PHYHIPL, Fibronectin type-III domain-containing protein, Felis catus [A0ABI7XZC2]

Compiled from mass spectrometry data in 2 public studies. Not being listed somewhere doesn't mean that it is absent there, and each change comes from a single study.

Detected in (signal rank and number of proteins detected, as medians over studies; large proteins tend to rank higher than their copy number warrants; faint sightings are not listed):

brain [no. 480 of 1300 (1 study)]
renal cortex [no. 1400 of 2600 (1 study)]
renal medulla [no. 1400 of 2400 (1 study)]